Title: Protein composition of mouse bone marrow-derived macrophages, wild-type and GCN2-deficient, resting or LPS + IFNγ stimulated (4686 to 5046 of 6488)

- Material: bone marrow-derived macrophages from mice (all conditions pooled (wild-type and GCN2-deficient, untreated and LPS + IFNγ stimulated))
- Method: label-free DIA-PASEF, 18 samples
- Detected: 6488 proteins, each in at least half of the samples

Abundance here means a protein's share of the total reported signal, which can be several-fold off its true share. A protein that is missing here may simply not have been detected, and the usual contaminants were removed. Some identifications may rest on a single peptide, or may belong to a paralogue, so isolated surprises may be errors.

4686. Slc4a1ap, Solute carrier family 4 (anion exchanger), member 1, adaptor protein: 12 ppm
4687. Edem1, ER degradation-enhancing alpha-mannosidase-like protein 1: 12 ppm
4688. Slc35b1, Solute carrier family 35 member B1: 12 ppm
4689. Mrpl32, Large ribosomal subunit protein bL32m: 12 ppm
4690. Abcc3, ATP-binding cassette sub-family C member 3: 12 ppm
4691. Hnrnph3, Heterogeneous nuclear ribonucleoprotein H3: 12 ppm
4692. Cd81, CD81 antigen: 12 ppm
4693. Myl1/Myl3, Myosin light chain 1/3, skeletal muscle isoform: 12 ppm
4694. Msmo1, Methylsterol monooxygenase 1: 12 ppm
4695. Nvl, Nuclear valosin-containing protein-like: 12 ppm
4696. Fam3a, Protein FAM3A: 12 ppm
4697. Trpc4ap, Short transient receptor potential channel 4-associated protein: 12 ppm
4698. Nadk2, NAD kinase 2, mitochondrial: 12 ppm
4699. Rnf2, E3 ubiquitin-protein ligase RING2: 12 ppm
4700. Grk6, G protein-coupled receptor kinase 6: 12 ppm
4701. Tbp, TATA-box-binding protein: 12 ppm
4702. Qpctl, Glutaminyl-peptide cyclotransferase-like protein: 12 ppm
4703. Dimt1, Dimethyladenosine transferase: 12 ppm
4704. F830016B08Rik, Interferon-gamma-inducible GTPase Ifgga4 protein: 12 ppm
4705. Cacul1, CDK2-associated and cullin domain-containing protein 1: 12 ppm
4706. Ccr1, C-C chemokine receptor type 1: 12 ppm
4707. Dnajb12, DnaJ homolog subfamily B member 12: 12 ppm
4708. Tcp11l1, T-complex protein 11-like protein 1: 12 ppm
4709. Vrk3, Serine/threonine-protein kinase VRK3: 12 ppm
4710. Wwox, WW domain-containing oxidoreductase: 12 ppm
4711. Kif1c, Kinesin-like protein KIF1C: 12 ppm
4712. Mff, Mitochondrial fission factor: 12 ppm
4713. Wwp2, NEDD4-like E3 ubiquitin-protein ligase WWP2: 12 ppm
4714. Rbm28, RNA-binding protein 28: 12 ppm
4715. Pip5k1a, Phosphatidylinositol 4-phosphate 5-kinase type-1 alpha: 12 ppm
4716. Mrps21, Small ribosomal subunit protein bS21m: 12 ppm
4717. Adck1, AarF domain-containing protein kinase 1: 12 ppm
4718. Tmem120a, Transmembrane protein 120A: 12 ppm
4719. Guf1, Translation factor Guf1, mitochondrial: 12 ppm
4720. Fahd2a, Oxaloacetate tautomerase Fahd2a, mitochondrial: 12 ppm
4721. Snx13, Sorting nexin-13: 12 ppm
4722. Ccdc91, Coiled-coil domain-containing protein 91: 12 ppm
4723. Aff4, AF4/FMR2 family member 4: 12 ppm
4724. Cnnm4, Metal transporter CNNM4: 12 ppm
4725. Tab1, TGF-beta-activated kinase 1 and MAP3K7-binding protein 1: 12 ppm
4726. Vezt, Vezatin: 12 ppm
4727. Mrps28, Small ribosomal subunit protein bS1m: 12 ppm
4728. Rab34, Ras-related protein Rab-34: 12 ppm
4729. Zc3h14, Zinc finger CCCH domain-containing protein 14: 12 ppm
4730. Gtpbp3, 5-taurinomethyluridine-[tRNA] synthase subunit GTPB3, mitochondrial: 12 ppm
4731. Ppfibp1, Liprin-beta-1: 12 ppm
4732. Arl2bp, ADP-ribosylation factor-like protein 2-binding protein: 12 ppm
4733. Mbnl2, Muscleblind-like protein 2: 12 ppm
4734. Dpp8, Dipeptidyl peptidase 8: 12 ppm
4735. Wdfy1, WD repeat and FYVE domain-containing protein 1: 12 ppm
4736. Phc2, Polyhomeotic-like protein 2: 12 ppm
4737. Coq5, 2-methoxy-6-polyprenyl-1,4-benzoquinol methylase, mitochondrial: 12 ppm
4738. Ncdn, Neurochondrin: 12 ppm
4739. Arid5b, AT-rich interactive domain-containing protein 5B: 12 ppm
4740. H2-Eb1, H-2 class II histocompatibility antigen, E-S beta chain: 12 ppm
4741. Nbn, Nibrin: 12 ppm
4742. Pcif1, mRNA (2'-O-methyladenosine-N(6)-)-methyltransferase: 12 ppm
4743. Scaf8, SR-related and CTD-associated factor 8: 12 ppm
4744. Cfb, Complement factor B: 12 ppm
4745. Mtif3, Translation initiation factor IF-3, mitochondrial: 12 ppm
4746. Ostm1, Osteopetrosis-associated transmembrane protein 1: 12 ppm
4747. C1qtnf5, Complement C1q tumor necrosis factor-related protein 5: 12 ppm
4748. Tprkb, EKC/KEOPS complex subunit Tprkb: 12 ppm
4749. Sipa1l1, Signal-induced proliferation-associated 1-like protein 1: 12 ppm
4750. Ccdc51, Mitochondrial potassium channel: 12 ppm
4751. Pfkfb2, 6-phosphofructo-2-kinase/fructose-2,6-bisphosphatase 2: 12 ppm
4752. Slc39a10, Zinc transporter ZIP10: 12 ppm
4753. Mrgbp, MRG/MORF4L-binding protein: 12 ppm
4754. Secisbp2l, Selenocysteine insertion sequence-binding protein 2-like: 12 ppm
4755. Camlg, Guided entry of tail-anchored proteins factor CAMLG: 12 ppm
4756. Alkbh5, RNA demethylase ALKBH5: 12 ppm
4757. Gfer, FAD-linked sulfhydryl oxidase ALR: 12 ppm
4758. Ncapg, Non-SMC condensin I complex, subunit G: 12 ppm
4759. Thoc5, THO complex subunit 5 homolog: 12 ppm
4760. Nostrin, Nostrin: 12 ppm
4761. Sec22a, Vesicle-trafficking protein SEC22a: 12 ppm
4762. Ghdc, GH3 domain-containing protein: 12 ppm
4763. Cstf2t, Cleavage stimulation factor subunit 2 tau variant: 12 ppm
4764. Pptc7, Protein phosphatase PTC7 homolog: 12 ppm
4765. Ctla2b, Protein CTLA-2-beta: 12 ppm
4766. Ltv1, Protein LTV1 homolog: 12 ppm
4767. Suco, SUN domain-containing ossification factor: 12 ppm
4768. Slain2, SLAIN motif-containing protein 2: 12 ppm
4769. Alas1, 5-aminolevulinate synthase, non-specific, mitochondrial: 12 ppm
4770. Dus3l, tRNA-dihydrouridine(47) synthase: 12 ppm
4771. Gatc, Glutamyl-tRNA(Gln) amidotransferase subunit C, mitochondrial: 12 ppm
4772. Sap130, Histone deacetylase complex subunit SAP130: 12 ppm
4773. Mettl21A, Protein N-lysine methyltransferase METTL21A: 12 ppm
4774. Pank2, Pantothenate kinase 2, mitochondrial: 11 ppm
4775. Med15, Mediator of RNA polymerase II transcription subunit 15: 11 ppm
4776. Tab2, TGF-beta-activated kinase 1 and MAP3K7-binding protein 2: 11 ppm
4777. Acy1, N-acyl-L-amino-acid amidohydrolase: 11 ppm
4778. Nt5dc3, 5'-nucleotidase domain-containing protein 3: 11 ppm
4779. Mrpl1, Large ribosomal subunit protein uL1m: 11 ppm
4780. Ints1, Integrator complex subunit 1: 11 ppm
4781. Hikeshi, Protein Hikeshi: 11 ppm
4782. Trem2, Triggering receptor expressed on myeloid cells 2: 11 ppm
4783. Slc25a15, Mitochondrial ornithine transporter 1: 11 ppm
4784. Pold3, DNA polymerase delta subunit 3: 11 ppm
4785. Maged2, MAGE family member D2: 11 ppm
4786. Cdk19, Cyclin-dependent kinase 19: 11 ppm
4787. Ppp4r3b, Serine/threonine-protein phosphatase 4 regulatory subunit 3B: 11 ppm
4788. Irak3, Interleukin-1 receptor-associated kinase 3: 11 ppm
4789. Med31, Mediator of RNA polymerase II transcription subunit 31: 11 ppm
4790. Mtco1, Cytochrome c oxidase subunit 1: 11 ppm
4791. Samtor, S-adenosylmethionine sensor upstream of mTORC1: 11 ppm
4792. Rcor1, REST corepressor 1: 11 ppm
4793. Hsd17b7, 3-keto-steroid reductase/17-beta-hydroxysteroid dehydrogenase 7: 11 ppm
4794. Tyk2, Non-receptor tyrosine-protein kinase TYK2: 11 ppm
4795. Wdhd1, WD repeat and HMG-box DNA-binding protein 1: 11 ppm
4796. Ehmt2, Histone-lysine N-methyltransferase EHMT2: 11 ppm
4797. Usp48, Ubiquitin carboxyl-terminal hydrolase 48: 11 ppm
4798. Serpinb1a, Leukocyte elastase inhibitor A: 11 ppm
4799. Alg13, UDP-N-acetylglucosamine transferase subunit ALG13: 11 ppm
4800. Nudt7, Peroxisomal coenzyme A diphosphatase NUDT7: 11 ppm
4801. Med23, Mediator of RNA polymerase II transcription subunit 23: 11 ppm
4802. Abca3, Phospholipid-transporting ATPase ABCA3: 11 ppm
4803. Tjp2, Tight junction protein 2: 11 ppm
4804. Scfd2, Sec1 family domain-containing protein 2: 11 ppm
4805. Josd2, Josephin-2: 11 ppm
4806. Tst, Thiosulfate sulfurtransferase: 11 ppm
4807. Clpb, Mitochondrial disaggregase: 11 ppm
4808. Dmac2l, ATP synthase subunit s, mitochondrial: 11 ppm
4809. Pusl1, tRNA pseudouridine synthase-like 1: 11 ppm
4810. Slc35a3, UDP-N-acetylglucosamine transporter: 11 ppm
4811. Utp4, U3 small nucleolar RNA-associated protein 4 homolog: 11 ppm
4812. Ptges2, Prostaglandin E synthase 2: 11 ppm
4813. Anapc2, Anaphase-promoting complex subunit 2: 11 ppm
4814. Mrpl14, Large ribosomal subunit protein uL14m: 11 ppm
4815. Sos2, Son of sevenless homolog 2: 11 ppm
4816. Il18bp, Interleukin-18-binding protein: 11 ppm
4817. Oas2, 2'-5'-oligoadenylate synthase 2: 11 ppm
4818. Llgl1, Lethal(2) giant larvae protein homolog 1: 11 ppm
4819. Mfn1, Mitofusin-1: 11 ppm
4820. Q8C5K5, Uncharacterized protein CXorf38 homolog: 11 ppm
4821. Smim20, Small integral membrane protein 20: 11 ppm
4822. Rnf25, E3 ubiquitin-protein ligase RNF25: 11 ppm
4823. Cldnd1, Claudin domain-containing protein 1: 11 ppm
4824. Sema4d, Semaphorin-4D: 11 ppm
4825. Trmt1, tRNA (guanine(26)-N(2))-dimethyltransferase: 11 ppm
4826. Katna1, Katanin p60 ATPase-containing subunit A1: 11 ppm
4827. Fadd, FAS-associated death domain protein: 11 ppm
4828. Yeats4, YEATS domain-containing protein 4: 11 ppm
4829. Cfp, Properdin: 11 ppm
4830. R3hcc1l, Coiled-coil domain-containing protein R3HCC1L: 11 ppm
4831. Gng10, Guanine nucleotide-binding protein G(I)/G(S)/G(O) subunit gamma-10: 11 ppm
4832. Mrps26, Small ribosomal subunit protein mS26: 11 ppm
4833. Bnip3l, BCL2/adenovirus E1B 19 kDa protein-interacting protein 3-like: 11 ppm
4834. Hacd4, Very-long-chain (3R)-3-hydroxyacyl-CoA dehydratase 4: 11 ppm
4835. Spn, Leukosialin: 11 ppm
4836. Clec4a1, C-type lectin domain family 4, member a1: 11 ppm
4837. Nqo1, NAD(P)H dehydrogenase [quinone] 1: 11 ppm
4838. Katnb1, Katanin p80 WD40 repeat-containing subunit B1: 11 ppm
4839. Nubpl, Iron-sulfur cluster transfer protein NUBPL: 11 ppm
4840. Dsp, Desmoplakin: 11 ppm
4841. Pop4, Ribonuclease P protein subunit p29: 11 ppm
4842. Borcs8, BLOC-1-related complex subunit 8: 11 ppm
4843. Clec2d, C-type lectin domain family 2 member D: 11 ppm
4844. Lrrc58, Leucine-rich repeat-containing protein 58: 11 ppm
4845. Gpalpp1, GPALPP motifs-containing protein 1: 11 ppm
4846. Exog, Nuclease EXOG, mitochondrial: 11 ppm
4847. Slc7a5, Large neutral amino acids transporter small subunit 1: 11 ppm
4848. Fbxo7, F-box only protein 7: 11 ppm
4849. Relb, Transcription factor RelB: 11 ppm
4850. Znf622, Cytoplasmic 60S subunit biogenesis factor ZNF622: 11 ppm
4851. Otof, Otoferlin: 11 ppm
4852. Samd4b, Protein Smaug homolog 2: 11 ppm
4853. Timm10b, Mitochondrial import inner membrane translocase subunit Tim10 B: 11 ppm
4854. Map4k3, Mitogen-activated protein kinase kinase kinase kinase 3: 11 ppm
4855. Nek6, Serine/threonine-protein kinase Nek6: 11 ppm
4856. Ccdc71l, Coiled-coil domain-containing 71-like: 11 ppm
4857. Ikzf1, DNA-binding protein Ikaros: 11 ppm
4858. Slc25a19, Mitochondrial thiamine pyrophosphate carrier: 11 ppm
4859. Nf1, Neurofibromin: 11 ppm
4860. Pelo, Protein pelota homolog: 11 ppm
4861. Coq7, NADPH-dependent 3-demethoxyubiquinone 3-hydroxylase, mitochondrial: 11 ppm
4862. Il1rap, Interleukin-1 receptor accessory protein: 11 ppm
4863. Bacc1, BPTF-associated chromatin complex component 1: 11 ppm
4864. Zdhhc14, Palmitoyltransferase ZDHHC14: 11 ppm
4865. Cox7a1, Cytochrome c oxidase subunit 7A1, mitochondrial: 11 ppm
4866. Otud6b, Deubiquitinase OTUD6B: 11 ppm
4867. Lrp1b, Low-density lipoprotein receptor-related protein 1B: 11 ppm
4868. Usp46/Usp12, Ubiquitin carboxyl-terminal hydrolase 46: 11 ppm
4869. Mfn2, Mitofusin-2: 11 ppm
4870. Mmp12, Macrophage metalloelastase: 11 ppm
4871. Ogfod1, Prolyl 3-hydroxylase OGFOD1: 11 ppm
4872. Mboat7, Membrane-bound acylglycerophosphatidylinositol O-acyltransferase MBOAT7: 11 ppm
4873. Tmem126b, Complex I assembly factor TMEM126B, mitochondrial: 11 ppm
4874. Sipa1l2, Signal-induced proliferation-associated 1-like protein 2: 11 ppm
4875. Ints7, Integrator complex subunit 7: 11 ppm
4876. Mllt1, Btk-PH-domain binding protein: 11 ppm
4877. Arl6ip6, ADP-ribosylation factor-like protein 6-interacting protein 6: 11 ppm
4878. Yif1a, Protein YIF1A: 11 ppm
4879. Ttc38, Tetratricopeptide repeat protein 38: 11 ppm
4880. Pten, Phosphatidylinositol 3,4,5-trisphosphate 3-phosphatase and dual-specificity protein phosphatase PTEN: 11 ppm
4881. Qtrt1, Queuine tRNA-ribosyltransferase catalytic subunit 1: 11 ppm
4882. Gtpbp8, GTP-binding protein 8: 11 ppm
4883. Btbd9, BTB/POZ domain-containing protein 9: 11 ppm
4884. Map3k20, Mitogen-activated protein kinase kinase kinase 20: 11 ppm
4885. Snx29, Sorting nexin-29: 11 ppm
4886. Mrrf, Ribosome-recycling factor, mitochondrial: 11 ppm
4887. B4galt5, Beta-1,4-galactosyltransferase 5: 11 ppm
4888. ENSEMBL:ENSBTAP00000032840: 11 ppm
4889. Gins4, DNA replication complex GINS protein SLD5: 11 ppm
4890. Elp2, Elongator complex protein 2: 11 ppm
4891. Capn5, Calpain-5: 11 ppm
4892. Madd, MAP kinase-activating death domain protein: 11 ppm
4893. Slc30a1, Proton-coupled zinc antiporter SLC30A1: 11 ppm
4894. Glmn, Glomulin: 11 ppm
4895. Add3, Gamma-adducin: 11 ppm
4896. Nme7, Nucleoside diphosphate kinase homolog 7: 11 ppm
4897. H2-Q7, H-2 class I histocompatibility antigen, Q7 alpha chain: 11 ppm
4898. Acad11, Acyl-CoA dehydrogenase family member 11: 11 ppm
4899. Plaur, Urokinase plasminogen activator surface receptor: 11 ppm
4900. Pbxip1, Pre-B-cell leukemia transcription factor-interacting protein 1: 11 ppm
4901. Nsd3, Histone-lysine N-methyltransferase NSD3: 11 ppm
4902. Vps37a, Vacuolar protein sorting-associated protein 37A: 11 ppm
4903. Bud23, 18S rRNA (guanine-N(7))-methyltransferase: 11 ppm
4904. Suox, Sulfite oxidase, mitochondrial: 11 ppm
4905. Ddx56, Probable ATP-dependent RNA helicase DDX56: 11 ppm
4906. Sfr1, Swi5-dependent recombination DNA repair protein 1 homolog: 11 ppm
4907. Psmg2, Proteasome assembly chaperone 2: 11 ppm
4908. Mcur1, Mitochondrial calcium uniporter regulator 1: 11 ppm
4909. Mrpl35, Large ribosomal subunit protein bL35m: 11 ppm
4910. Nfkbie, NF-kappa-B inhibitor epsilon: 11 ppm
4911. Mad1l1, Mitotic spindle assembly checkpoint protein MAD1: 11 ppm
4912. Pex3, Peroxisomal biogenesis factor 3: 11 ppm
4913. Gpat4, Glycerol-3-phosphate acyltransferase 4: 11 ppm
4914. Zc3h7a, Zinc finger CCCH type-containing 7 A: 11 ppm
4915. Yif1b, Protein YIF1B: 11 ppm
4916. Cyld, Ubiquitin carboxyl-terminal hydrolase CYLD: 11 ppm
4917. Nkapl/Nkap, NKAP-like protein: 11 ppm
4918. Tnfrsf1b, Tumor necrosis factor receptor superfamily member 1B: 11 ppm
4919. Dclre1c, Protein artemis: 11 ppm
4920. Lrba, Lipopolysaccharide-responsive and beige-like anchor protein: 11 ppm
4921. Hmg20a, High mobility group protein 20A: 11 ppm
4922. Fto, Alpha-ketoglutarate-dependent dioxygenase FTO: 11 ppm
4923. Lair1, Leukocyte-associated immunoglobulin-like receptor 1: 11 ppm
4924. Fam168b, Myelin-associated neurite-outgrowth inhibitor: 11 ppm
4925. Cyb5r4, Cytochrome b5 reductase 4: 11 ppm
4926. Trim33, E3 ubiquitin-protein ligase TRIM33: 11 ppm
4927. Arsg, Arylsulfatase G: 11 ppm
4928. Atp11a, Phospholipid-transporting ATPase IH: 11 ppm
4929. Pald1, Paladin: 11 ppm
4930. Adnp, Activity-dependent neuroprotector homeobox protein: 11 ppm
4931. Sfxn2, Sideroflexin-2: 11 ppm
4932. Abcc5, ATP-binding cassette sub-family C member 5: 11 ppm
4933. Nudt19, Acyl-coenzyme A diphosphatase NUDT19: 11 ppm
4934. Flcn, Folliculin: 11 ppm
4935. Ifrd1, Interferon-related developmental regulator 1: 11 ppm
4936. Map3k3, Mitogen-activated protein kinase kinase kinase 3: 11 ppm
4937. Alg9, Alpha-1,2-mannosyltransferase ALG9: 11 ppm
4938. Jmjd6, Bifunctional arginine demethylase and lysyl-hydroxylase JMJD6: 11 ppm
4939. Rprd1a, Regulation of nuclear pre-mRNA domain-containing protein 1A: 11 ppm
4940. Cmss1, Protein CMSS1: 11 ppm
4941. Ophn1, Oligophrenin-1: 11 ppm
4942. Acyp2, Acylphosphatase-2: 11 ppm
4943. Rnaset2a/Rnaset2b, Ribonuclease T2-A: 10 ppm
4944. Kif15, Kinesin-like protein KIF15: 10 ppm
4945. Xpc, DNA repair protein complementing XP-C cells homolog: 10 ppm
4946. Itprid2, Protein ITPRID2: 10 ppm
4947. Nectin2, Nectin-2: 10 ppm
4948. Rit1, GTP-binding protein Rit1: 10 ppm
4949. Tmed3, Transmembrane emp24 domain-containing protein 3: 10 ppm
4950. Trim30d, Tripartite motif-containing 30D: 10 ppm
4951. Cnih1, Protein cornichon homolog 1: 10 ppm
4952. Ireb2, Iron-responsive element-binding protein 2: 10 ppm
4953. Riox1, Ribosomal oxygenase 1: 10 ppm
4954. Sgf29, SAGA-associated factor 29: 10 ppm
4955. Cox15, Heme A synthase COX15: 10 ppm
4956. Trir, Telomerase RNA component interacting RNase: 10 ppm
4957. Trim5, Tripartite motif-containing 5: 10 ppm
4958. Mtmr14, Phosphatidylinositol-3,5-bisphosphate 3-phosphatase MTMR14: 10 ppm
4959. Rbsn, Rabenosyn-5: 10 ppm
4960. Mtmr2, Phosphatidylinositol-3,5-bisphosphate 3-phosphatase MTMR2: 10 ppm
4961. Ids, Iduronate 2-sulfatase: 10 ppm
4962. Gtf3c3, General transcription factor IIIC, polypeptide 3: 10 ppm
4963. Pik3cb, Phosphatidylinositol 4,5-bisphosphate 3-kinase catalytic subunit beta isoform: 10 ppm
4964. Hdac10, Polyamine deacetylase HDAC10: 10 ppm
4965. Zw10, Centromere/kinetochore protein zw10 homolog: 10 ppm
4966. Tbc1d10a, TBC1 domain family member 10A: 10 ppm
4967. Batf2, Basic leucine zipper transcriptional factor ATF-like 2: 10 ppm
4968. Bptf, Bromodomain PHD finger transcription factor: 10 ppm
4969. Ttc22, Tetratricopeptide repeat protein 22: 10 ppm
4970. Kif20a, Kinesin-like protein KIF20A: 10 ppm
4971. Mkln1, Muskelin: 10 ppm
4972. Rrp1, Ribosomal RNA processing protein 1 homolog A: 10 ppm
4973. Ppp2r2d, Serine/threonine-protein phosphatase 2A 55 kDa regulatory subunit B delta isoform: 10 ppm
4974. Borcs7, BLOC-1-related complex subunit 7: 10 ppm
4975. Ccnk, Cyclin-K: 10 ppm
4976. Crot, Peroxisomal carnitine O-octanoyltransferase: 10 ppm
4977. Ttl, Tubulin--tyrosine ligase: 10 ppm
4978. Mef2d, Myocyte-specific enhancer factor 2D: 10 ppm
4979. Elmod2, ELMO domain-containing protein 2: 10 ppm
4980. Phf8, Histone lysine demethylase PHF8: 10 ppm
4981. Pan3, PAN2-PAN3 deadenylation complex subunit Pan3: 10 ppm
4982. Vps37c, Vacuolar protein sorting-associated protein 37C: 10 ppm
4983. Suds3, Sin3 histone deacetylase corepressor complex component SDS3: 10 ppm
4984. Ints6, Integrator complex subunit 6: 10 ppm
4985. Gne, Bifunctional UDP-N-acetylglucosamine 2-epimerase/N-acetylmannosamine kinase: 10 ppm
4986. Fbxl15, F-box/LRR-repeat protein 15: 10 ppm
4987. Q9D7E4, UPF0449 protein C19orf25 homolog: 10 ppm
4988. Naa16, N-alpha-acetyltransferase 16, NatA auxiliary subunit: 10 ppm
4989. Coq4, Ubiquinone biosynthesis protein COQ4 homolog, mitochondrial: 10 ppm
4990. Mrps17, Small ribosomal subunit protein uS17m: 10 ppm
4991. Mknk1, MAP kinase-interacting serine/threonine-protein kinase 1: 10 ppm
4992. Wars2, Tryptophan--tRNA ligase, mitochondrial: 10 ppm
4993. Jak2, Tyrosine-protein kinase JAK2: 10 ppm
4994. Foxk1, Forkhead box protein K1: 10 ppm
4995. Tpk1, Thiamine pyrophosphokinase 1: 10 ppm
4996. Eif1ad, Probable RNA-binding protein EIF1AD: 10 ppm
4997. Nudt13, NAD(P)H pyrophosphatase NUDT13, mitochondrial: 10 ppm
4998. Gtf3c5, General transcription factor 3C polypeptide 5: 10 ppm
4999. Sdhaf2, Succinate dehydrogenase assembly factor 2, mitochondrial: 10 ppm
5000. Taf6, Transcription initiation factor TFIID subunit 6: 10 ppm
5001. Rab11a, Ras-related protein Rab-11A: 10 ppm
5002. Ndc1, Nucleoporin NDC1: 10 ppm
5003. Trim3, Tripartite motif-containing protein 3: 10 ppm
5004. Wdr75, WD repeat-containing protein 75: 10 ppm
5005. Slc9a7, Sodium/hydrogen exchanger 7: 10 ppm
5006. Cdk7, Cyclin-dependent kinase 7: 10 ppm
5007. Parg, Poly(ADP-ribose) glycohydrolase: 10 ppm
5008. Fbxw11, F-box/WD repeat-containing protein 11: 10 ppm
5009. Aamdc, Mth938 domain-containing protein: 10 ppm
5010. Plpp3, Phospholipid phosphatase 3: 10 ppm
5011. Ercc2, General transcription and DNA repair factor IIH helicase subunit XPD: 10 ppm
5012. Socs3, Suppressor of cytokine signaling 3: 10 ppm
5013. Adat2, tRNA-specific adenosine deaminase 2: 10 ppm
5014. Trim16, Tripartite motif-containing protein 16: 10 ppm
5015. Cdkal1, Threonylcarbamoyladenosine tRNA methylthiotransferase: 10 ppm
5016. Slc38a9, Neutral amino acid transporter 9: 10 ppm
5017. Sil1, Nucleotide exchange factor SIL1: 10 ppm
5018. Gpr84, G-protein coupled receptor 84: 10 ppm
5019. Retreg1, Reticulophagy regulator 1: 10 ppm
5020. Cerk, Ceramide kinase: 10 ppm
5021. Utp14a, U3 small nucleolar RNA-associated protein 14 homolog A: 10 ppm
5022. Dapk3, Death-associated protein kinase 3: 10 ppm
5023. Ankrd49, Ankyrin repeat domain-containing protein 49: 10 ppm
5024. Nfkbia, NF-kappa-B inhibitor alpha: 10 ppm
5025. Ubxn7, UBX domain-containing protein 7: 10 ppm
5026. Cdc42ep2, Cdc42 effector protein 2: 10 ppm
5027. Tusc2, Tumor suppressor candidate 2: 10 ppm
5028. Wbp4, WW domain-binding protein 4: 10 ppm
5029. Ptgs1, Prostaglandin G/H synthase 1: 10 ppm
5030. Tnip1, TNFAIP3-interacting protein 1: 10 ppm
5031. Pik3r2, Phosphatidylinositol 3-kinase regulatory subunit beta: 10 ppm
5032. Armh3, Armadillo-like helical domain-containing protein 3: 10 ppm
5033. Slc30a6, Zinc transporter 6: 10 ppm
5034. Arfgef3, Brefeldin A-inhibited guanine nucleotide-exchange protein 3: 10 ppm
5035. Rcl1, RNA 3'-terminal phosphate cyclase-like protein: 10 ppm
5036. Foxred1, FAD-dependent oxidoreductase domain-containing protein 1: 10 ppm
5037. Mrps14, Small ribosomal subunit protein uS14m: 10 ppm
5038. Mtres1, Mitochondrial transcription rescue factor 1: 10 ppm
5039. Lig3, DNA ligase 3: 10 ppm
5040. Ssna1, Microtubule nucleation factor SSNA1: 10 ppm
5041. Eloa, Elongin-A: 10 ppm
5042. Man1a2, Mannosyl-oligosaccharide 1,2-alpha-mannosidase IB: 10 ppm
5043. Zyg11b, Protein zyg-11 homolog B: 10 ppm
5044. Abca9, ATP-binding cassette sub-family A member 9: 10 ppm
5045. Ccl2, C-C motif chemokine 2: 10 ppm
5046. Bst1, ADP-ribosyl cyclase/cyclic ADP-ribose hydrolase: 10 ppm